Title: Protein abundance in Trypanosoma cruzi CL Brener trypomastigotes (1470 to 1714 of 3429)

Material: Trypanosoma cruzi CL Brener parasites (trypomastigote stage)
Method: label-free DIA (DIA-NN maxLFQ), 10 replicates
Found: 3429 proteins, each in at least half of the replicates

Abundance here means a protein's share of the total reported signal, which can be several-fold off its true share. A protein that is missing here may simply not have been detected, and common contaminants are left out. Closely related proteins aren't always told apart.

Thioredoxin domain-containing protein (Tc00.1047053508585.10): 89 ppm; Uncharacterized protein (Tc00.1047053504427.64): 89 ppm, seen in 6 of 10; Ribonuclease mar1, putative (Tc00.1047053509553.30): 88 ppm; Serine/threonine-protein phosphatase (Tc00.1047053506201.30): 88 ppm; Tetratricopeptide repeat protein 21B (Tc00.1047053504033.180): 88 ppm; J domain-containing protein (Tc00.1047053506729.50): 88 ppm; RING-type E3 ubiquitin transferase (Tc00.1047053506177.30): 88 ppm; Developmentally regulated GTP-binding protein, putative (Tc00.1047053510187.160): 88 ppm; ABC transporter, putative (Tc00.1047053507049.50): 87 ppm, seen in 6 of 10; Mitochondrial import inner membrane translocase subunit TIM50 (Tc00.1047053509937.39): 87 ppm; C2 domain-containing protein (Tc00.1047053507665.10): 87 ppm; RRM domain-containing protein (Tc00.1047053510741.40): 87 ppm; carnosine N-methyltransferase (Tc00.1047053506435.430): 87 ppm, seen in 9 of 10; Nudix hydrolase, putative (Tc00.1047053506963.110): 87 ppm; Tyrosine specific protein phosphatase, putative (Tc00.1047053510187.234): 87 ppm; UDP-N-acetylglucosamine diphosphorylase (Tc00.1047053504153.180): 87 ppm; Protein transport protein SEC23 (Tc00.1047053511575.100): 87 ppm; Secretory carrier-associated membrane protein (Tc00.1047053506925.100): 87 ppm; Yos1-like protein (Tc00.1047053510657.120): 86 ppm, seen in 8 of 10; serine C-palmitoyltransferase (Tc00.1047053506405.50): 86 ppm; Retrotransposon hot spot (RHS) protein, putative (Tc00.1047053510165.110): 86 ppm; YbaK/aminoacyl-tRNA synthetase-associated domain-containing protein (Tc00.1047053506691.40): 86 ppm, seen in 7 of 10; Mucin-associated surface protein (MASP), putative (Tc00.1047053506763.260): 86 ppm, seen in 5 of 10; Deoxyhypusine synthase, putative (Tc00.1047053511421.60): 86 ppm, seen in 8 of 10; Methionine aminopeptidase (Tc00.1047053504111.20): 86 ppm; Signal recognition particle receptor like protein, putative (Tc00.1047053506337.210): 85 ppm; Uncharacterized protein (Tc00.1047053510731.20): 85 ppm; Ubiquitin-like domain-containing protein (Tc00.1047053506715.40): 85 ppm; Paraflagellar rod protein, putative (Tc00.1047053506789.210): 84 ppm, seen in 9 of 10; DNA topoisomerase 2 (Tc00.1047053508277.370): 84 ppm, seen in 6 of 10.
Glucosamine 6-phosphate N-acetyltransferase (Tc00.1047053508831.120): 84 ppm; Replication factor C, subunit 1, putative (Tc00.1047053508647.40): 84 ppm; Lysine decarboxylase-like protein (Tc00.1047053510817.60): 84 ppm; AAA ATPase, putative (Tc00.1047053506755.160): 84 ppm; EF-hand domain-containing protein (Tc00.1047053506945.10): 84 ppm; Uncharacterized protein (Tc00.1047053511927.30): 84 ppm; RRM domain-containing protein (Tc00.1047053503919.30): 84 ppm; PX domain-containing protein (Tc00.1047053511239.70): 84 ppm; T-complex protein 11 (Tc00.1047053506945.50): 84 ppm; MIF4G domain-containing protein (Tc00.1047053508277.340): 84 ppm; Vacuolar import/degradation Vid27 C-terminal domain-containing protein (Tc00.1047053510861.40): 84 ppm; Uncharacterized protein (Tc00.1047053506907.30): 84 ppm, seen in 9 of 10; carbonic anhydrase (Tc00.1047053509597.20): 84 ppm, seen in 9 of 10; 35 kDa cyclophilin, putative (Tc00.1047053504797.100): 83 ppm, seen in 9 of 10; GOLD domain-containing protein (Tc00.1047053510593.20): 83 ppm, seen in 7 of 10; Prefoldin subunit (Tc00.1047053509049.40): 83 ppm; Vacuolar protein sorting-associated protein 28 homolog (Tc00.1047053506155.50): 83 ppm; Protein transport protein SEC23 (Tc00.1047053506249.20): 83 ppm; SNF-7-like protein, putative (Tc00.1047053506957.110): 83 ppm, seen in 8 of 10; Protein phosphatase 1, regulatory subunit, putative (Tc00.1047053507867.60): 83 ppm; Retrotransposon hot spot (RHS) protein, putative (Tc00.1047053507625.10): 83 ppm; 60S ribosomal protein L17, putative (Tc00.1047053503449.10): 83 ppm; Uncharacterized protein (Tc00.1047053504057.97): 83 ppm; Uncharacterized protein (Tc00.1047053511033.29): 83 ppm; Flagellar attachment zone protein 1 conserved domain-containing protein (Tc00.1047053510885.160): 83 ppm, seen in 9 of 10; Retrotransposon hot spot (RHS) protein, putative (Tc00.1047053504863.10): 83 ppm, seen in 7 of 10; Mago nashi-like protein, putative (Tc00.1047053506945.200): 83 ppm; Vesicle-fusing ATPase (Tc00.1047053509831.20): 83 ppm; Programmed cell death 6 protein-like, putative (Tc00.1047053507099.50): 82 ppm; Fatty acid desaturase, putative (Tc00.1047053429257.20): 82 ppm.
Pyroglutamyl-peptidase I (PGP), putative (Tc00.1047053508027.110): 82 ppm; Trans-sialidase, putative (Tc00.1047053511827.110): 82 ppm, seen in 5 of 10; Acetyltransferase, putative (Tc00.1047053504867.40): 82 ppm; JAB1/MPN/MOV34 metalloenzyme domain-containing protein (Tc00.1047053510421.210): 82 ppm, seen in 9 of 10; Uncharacterized protein (Tc00.1047053511431.20): 82 ppm; Tetratricopeptide repeat protein (Tc00.1047053511367.50): 82 ppm; Uncharacterized protein (Tc00.1047053509289.30): 82 ppm; ATP-dependent DEAD/H RNA helicase, putative (Tc00.1047053468941.9): 82 ppm; Retrotransposon hot spot (RHS) protein, putative (Tc00.1047053463155.20): 82 ppm; Flagellar Member 5 (Tc00.1047053510749.50): 82 ppm; 2-amino-3-ketobutyrate coenzyme A ligase, mitochondrial (Tc00.1047053511899.40): 82 ppm, seen in 9 of 10; Nudix hydrolase domain-containing protein (Tc00.1047053509169.30): 82 ppm, seen in 8 of 10; Meiosis-specific nuclear structural protein 1 (Tc00.1047053509167.60): 81 ppm; ATP-dependent Clp protease subunit, heat shock protein 78, putative (Tc00.1047053509125.20): 81 ppm; non-specific serine/threonine protein kinase (Tc00.1047053507541.40): 81 ppm; Intraflagellar transport protein 57/55 (Tc00.1047053507711.10): 81 ppm; Elongation factor Ts 1, mitochondrial (Tc00.1047053503811.60): 81 ppm, seen in 9 of 10; Ubiquitin carboxyl-terminal hydrolase (Tc00.1047053507053.100): 81 ppm; HECT-type E3 ubiquitin transferase (Tc00.1047053511725.160): 81 ppm; Methionine aminopeptidase 2 (Tc00.1047053506457.10): 81 ppm; t-SNARE coiled-coil homology domain-containing protein (Tc00.1047053504109.180): 81 ppm; BAR domain-containing protein (Tc00.1047053503965.39): 81 ppm, seen in 9 of 10; Adenylate kinase, putative (Tc00.1047053506947.90): 81 ppm; Mitochondrial processing peptide beta subunit, putative (Tc00.1047053510155.80): 81 ppm; Carnitine O-palmitoyltransferase II, putative (Tc00.1047053511807.284): 81 ppm; sphinganine-1-phosphate aldolase (Tc00.1047053511511.150): 81 ppm; Nodulin-like domain-containing protein (Tc00.1047053503837.10): 81 ppm, seen in 6 of 10; Uncharacterized protein (Tc00.1047053507023.220): 81 ppm; Uncharacterized protein (Tc00.1047053506681.60): 81 ppm; Major vault protein (Tc00.1047053508951.70): 81 ppm.
Uncharacterized protein (Tc00.1047053506929.30): 81 ppm; GPI transamidase component Tta2 (Tc00.1047053508661.60): 80 ppm; Trans-sialidase, putative (Tc00.1047053504479.10): 80 ppm, seen in 8 of 10; Signal recognition particle receptor subunit beta (Tc00.1047053504157.120): 80 ppm, seen in 9 of 10; Uncharacterized protein (Tc00.1047053511283.290): 80 ppm; Histone chaperone RTT106/FACT complex subunit SPT16-like middle domain-containing protein (Tc00.1047053511283.220): 80 ppm; Cytochrome b5 domain-containing protein 1 (Tc00.1047053506853.40): 80 ppm; Ras-related protein rab-5, putative (Tc00.1047053511269.4): 80 ppm; ADP/ATP translocase, putative (Tc00.1047053506657.40): 80 ppm; Uncharacterized protein (Tc00.1047053503635.80): 80 ppm; Protein transport protein Sec24A, putative (Tc00.1047053508409.130): 80 ppm; Sarcoplasmic reticulum glycoprotein, putative (Tc00.1047053508895.30): 80 ppm; Haloacid dehalogenase hydrolase, putative (Tc00.1047053506779.170): 80 ppm; Ubiquitin carboxyl-terminal hydrolase (Tc00.1047053506569.10): 80 ppm, seen in 8 of 10; ribose-phosphate diphosphokinase (Tc00.1047053506321.310): 80 ppm; Cytosolic leucyl aminopeptidase, putative (Tc00.1047053510515.60): 80 ppm; Translation initiation factor eIF2B subunit delta (Tc00.1047053509835.20): 79 ppm; Proteasome regulatory non-ATPase subunit 6, putative (Tc00.1047053503513.40): 79 ppm; Vacuolar protein sorting-associated protein, putative (Tc00.1047053510187.190): 79 ppm; Uncharacterized protein (Tc00.1047053510635.40): 79 ppm; Ribosomal protein L15 (Tc00.1047053506945.290): 79 ppm; Signal peptidase complex catalytic subunit SEC11 (Tc00.1047053507809.74): 79 ppm; Eukaryotic translation initiation factor 5, putative (Tc00.1047053504105.20): 79 ppm; IFT80/172/WDR35 TPR domain-containing protein (Tc00.1047053509695.90): 79 ppm; Glycylpeptide N-tetradecanoyltransferase (Tc00.1047053511283.90): 79 ppm, seen in 9 of 10; EF-hand domain-containing protein (Tc00.1047053509453.79): 79 ppm, seen in 9 of 10; Arginine N-methyltransferase, putative (Tc00.1047053510311.140): 78 ppm; DM10 domain-containing protein (Tc00.1047053510879.210): 78 ppm; Kinesin, putative (Tc00.1047053509167.180): 78 ppm, seen in 9 of 10; Inositol 5-phosphatase 1, putative (Tc00.1047053506625.60): 78 ppm.
Uncharacterized protein (Tc00.1047053509937.50): 78 ppm; Aldehyde dehydrogenase, putative (Tc00.1047053507641.60): 78 ppm; Coatomer subunit beta' (Tc00.1047053506815.30): 78 ppm, seen in 9 of 10; Ribose-phosphate pyrophosphokinase, putative (Tc00.1047053511661.90): 78 ppm; Fumarylacetoacetase-like C-terminal domain-containing protein (Tc00.1047053510749.10): 78 ppm, seen in 7 of 10; Uncharacterized protein (Tc00.1047053511807.200): 78 ppm, seen in 9 of 10; Thioredoxin domain-containing protein (Tc00.1047053508173.160): 78 ppm, seen in 6 of 10; Monooxygenase, putative (Tc00.1047053508173.100): 78 ppm; Oxidoreductase, putative (Tc00.1047053510141.10): 78 ppm, seen in 9 of 10; DNA-directed RNA polymerases II, putative (Tc00.1047053506357.90): 77 ppm; Uncharacterized protein (Tc00.1047053504147.99): 77 ppm, seen in 5 of 10; transketolase (Tc00.1047053511067.30): 77 ppm, seen in 7 of 10; Trans-sialidase, putative (Tc00.1047053508139.130): 77 ppm; ATP-dependent DEAD/H RNA helicase, putative (Tc00.1047053506691.14): 77 ppm, seen in 8 of 10; Intraflagellar transport protein B2 (Tc00.1047053508409.40): 77 ppm; Ras-related protein rab-2a, putative (Tc00.1047053503987.4): 77 ppm; Vacuolar protein sorting-associated protein-like, putative (Tc00.1047053510719.10): 77 ppm; Dynein heavy chain, putative (Tc00.1047053474341.9): 77 ppm, seen in 9 of 10; 3-oxoacyl-[acyl-carrier-protein] reductase (Tc00.1047053507049.60): 77 ppm, seen in 6 of 10; FAD synthase (Tc00.1047053511151.50): 77 ppm, seen in 7 of 10; EF-hand domain-containing protein (Tc00.1047053506247.130): 77 ppm; fumarate hydratase (Tc00.1047053507257.60): 77 ppm; Trans-sialidase, putative (Tc00.1047053506129.30): 77 ppm; DUF3456 domain-containing protein (Tc00.1047053504131.60): 77 ppm, seen in 8 of 10; J domain-containing protein (Tc00.1047053508723.24): 77 ppm; Cytochrome P450, putative (Tc00.1047053509719.40): 77 ppm; Present in the outer mitochondrial membrane proteome 31 (Tc00.1047053507027.50): 76 ppm, seen in 9 of 10; dihydrolipoyllysine-residue succinyltransferase (Tc00.1047053506025.60): 76 ppm, seen in 7 of 10; ABC transporter, putative (Tc00.1047053507093.260): 76 ppm; Rhomboid-like protein, putative (Tc00.1047053511393.20): 76 ppm, seen in 9 of 10.
Amastin (Tc00.1047053506199.20): 76 ppm, seen in 6 of 10; Uncharacterized protein (Tc00.1047053511661.60): 76 ppm; V-type proton ATPase subunit H (Tc00.1047053506855.80): 76 ppm; ATPase ASNA1 homolog (Tc00.1047053507763.30): 76 ppm; Uncharacterized protein (Tc00.1047053511211.110): 76 ppm; protein-serine/threonine phosphatase (Tc00.1047053506739.200): 76 ppm; Elongation of fatty acids protein (Tc00.1047053511245.150): 76 ppm, seen in 6 of 10; Uncharacterized protein (Tc00.1047053506297.80): 75 ppm; Succinate dehydrogenase cytochrome B subunit (Tc00.1047053504009.70): 75 ppm; Divalent cation transporter (Tc00.1047053508277.40): 75 ppm; Multidrug resistance protein E, putative (Tc00.1047053508965.14): 75 ppm, seen in 8 of 10; Importin N-terminal domain-containing protein (Tc00.1047053508347.120): 75 ppm; Uncharacterized protein (Tc00.1047053507809.110): 75 ppm; Glycine cleavage system P protein (Tc00.1047053509163.80): 75 ppm, seen in 9 of 10; Uncharacterized protein (Tc00.1047053507037.60): 74 ppm, seen in 9 of 10; Heat shock protein 70 (HSP70), putative (Tc00.1047053511585.70): 74 ppm; poly(A)-specific ribonuclease (Tc00.1047053511827.60): 74 ppm; Calpain-like cysteine peptidase, putative (Tc00.1047053510337.20): 74 ppm, seen in 8 of 10; Uncharacterized protein (Tc00.1047053509331.74): 74 ppm; Dynamin N-terminal domain-containing protein (Tc00.1047053509207.70): 74 ppm, seen in 9 of 10; Kinetoplast polyadenylation/uridylation factor 1 (Tc00.1047053508737.30): 74 ppm; Mitochondrial ATP-dependent zinc metallopeptidase, putative (Tc00.1047053507739.20): 74 ppm, seen in 9 of 10; Uncharacterized protein (Tc00.1047053511803.60): 74 ppm; U2 splicing auxiliary factor, putative (Tc00.1047053503577.20): 73 ppm; non-specific serine/threonine protein kinase (Tc00.1047053506953.30): 73 ppm; glutamine synthetase (Tc00.1047053503405.10): 73 ppm, seen in 6 of 10; Serine/threonine-protein phosphatase (Tc00.1047053506201.80): 73 ppm, seen in 9 of 10; Uncharacterized protein (Tc00.1047053509073.20): 73 ppm; 2-aminoethylphosphonate:pyruvateaminotransferase-like protein, putative (Tc00.1047053509693.100): 73 ppm; Hexosyltransferase (Tc00.1047053508195.10): 73 ppm, seen in 5 of 10.
glycerol kinase (Tc00.1047053510661.60): 73 ppm; Serine/threonine-protein phosphatase 4 regulatory subunit 1 (Tc00.1047053509801.10): 73 ppm, seen in 8 of 10; aspartyl aminopeptidase (Tc00.1047053508153.180): 73 ppm; Uncharacterized protein (Tc00.1047053506591.69): 73 ppm, seen in 8 of 10; C3H1-type domain-containing protein (Tc00.1047053507787.140): 73 ppm; pyridoxal kinase (Tc00.1047053509059.50): 72 ppm, seen in 6 of 10; cytochrome-b5 reductase (Tc00.1047053510819.4): 72 ppm; BRCT domain-containing protein (Tc00.1047053504769.80): 72 ppm, seen in 6 of 10; CHAT domain-containing protein (Tc00.1047053509671.10): 72 ppm, seen in 7 of 10; EF-hand domain-containing family member C2 (Tc00.1047053509455.130): 72 ppm; Protein kinase, putative (Tc00.1047053507993.80): 72 ppm; 5'-3' exonuclease XRNA, putative (Tc00.1047053505939.89): 72 ppm; Serine/threonine-protein phosphatase (Tc00.1047053511127.400): 72 ppm, seen in 9 of 10; very-long-chain (3R)-3-hydroxyacyl-CoA dehydratase (Tc00.1047053511635.40): 72 ppm; GRIP domain-containing protein (Tc00.1047053506777.110): 72 ppm; ADP-ribosylation factor-like protein, putative (Tc00.1047053504147.160): 72 ppm, seen in 6 of 10; G-actin binding protein, putative (Tc00.1047053509799.30): 72 ppm; Uncharacterized protein (Tc00.1047053511821.120): 71 ppm; RNA guanylyltransferase, putative (Tc00.1047053506871.160): 71 ppm; Uncharacterized protein (Tc00.1047053510579.14): 71 ppm; EF-hand domain-containing protein (Tc00.1047053511585.50): 71 ppm; Mid2 domain-containing protein (Tc00.1047053510629.460): 71 ppm, seen in 7 of 10; RNA-binding protein, putative (Tc00.1047053511741.40): 71 ppm, seen in 9 of 10; DUF7759 domain-containing protein (Tc00.1047053507895.124): 71 ppm, seen in 7 of 10; Mitochondrial processing peptidase alpha subunit, putative (Tc00.1047053506735.10): 71 ppm; Transmembrane protein (Tc00.1047053509317.80): 71 ppm; Uncharacterized protein (Tc00.1047053508153.610): 71 ppm; guanylate kinase (Tc00.1047053509647.70): 71 ppm; Protein phosphatase (Tc00.1047053507081.50): 71 ppm; Mitochondrial RNA binding complex 1 subunit (Tc00.1047053510257.100): 71 ppm, seen in 6 of 10.
Selenide, water dikinase (Tc00.1047053508717.36): 71 ppm, seen in 9 of 10; Uncharacterized protein (Tc00.1047053507221.70): 71 ppm; Thioredoxin (Tc00.1047053504797.40): 71 ppm; cysteine desulfurase (Tc00.1047053506629.70): 70 ppm, seen in 9 of 10; ADP-ribosylation factor GTPase activating protein 1, putative (Tc00.1047053507507.20): 70 ppm, seen in 6 of 10; Uncharacterized protein (Tc00.1047053506389.50): 70 ppm, seen in 9 of 10; D-alanyl-glycyl endopeptidase-like protein (Tc00.1047053506543.30): 70 ppm, seen in 7 of 10; Glucosidase II subunit alpha (Tc00.1047053507993.260): 70 ppm; Uncharacterized protein (Tc00.1047053510303.160): 70 ppm, seen in 5 of 10; Beta-adaptin, putative (Tc00.1047053506247.200): 70 ppm; ABC transporter, putative (Tc00.1047053506925.530): 70 ppm, seen in 9 of 10; Sister chromatid cohesion protein (Tc00.1047053510101.300): 70 ppm, seen in 9 of 10; Beta-lactamase-related domain-containing protein (Tc00.1047053507603.250): 70 ppm; Uncharacterized protein (Tc00.1047053511247.9): 70 ppm; Uncharacterized protein (Tc00.1047053510889.170): 70 ppm, seen in 9 of 10; Importin 1 (Tc00.1047053510655.90): 70 ppm; Metal-ion transporter, putative (Tc00.1047053511439.50): 70 ppm; Trans-sialidase, putative (Tc00.1047053506171.60): 69 ppm, seen in 5 of 10; Uncharacterized protein (Tc00.1047053506287.120): 69 ppm; methylcrotonoyl-CoA carboxylase (Tc00.1047053508799.170): 69 ppm; Cytoplasmic dynein 2 light intermediate chain 1 (Tc00.1047053511025.10): 69 ppm, seen in 8 of 10; Uncharacterized protein (Tc00.1047053511817.250): 69 ppm; DUF4139 domain-containing protein (Tc00.1047053508383.10): 69 ppm, seen in 6 of 10; Pseudouridylate synthase I, putative (Tc00.1047053503579.110): 69 ppm, seen in 7 of 10; AB hydrolase-1 domain-containing protein (Tc00.1047053509683.40): 69 ppm, seen in 8 of 10; Ubiquitin-like domain-containing protein (Tc00.1047053511807.140): 69 ppm, seen in 8 of 10; cysteine desulfurase (Tc00.1047053508465.10): 69 ppm; (d)CMP kinase (Tc00.1047053503991.10): 69 ppm; ABC transporter, putative (Tc00.1047053508897.30): 68 ppm; Uncharacterized protein (Tc00.1047053505071.110): 68 ppm.
Retrotransposon hot spot (RHS) protein, putative (Tc00.1047053506595.149): 68 ppm; Trans-sialidase (Tc00.1047053507081.120): 68 ppm; Ribosome recycling factor domain-containing protein (Tc00.1047053509037.30): 68 ppm; Retrotransposon hot spot (RHS) protein, putative (Tc00.1047053509259.120): 68 ppm, seen in 6 of 10; Electon transport protein SCO1/SCO2, putative (Tc00.1047053504423.20): 68 ppm.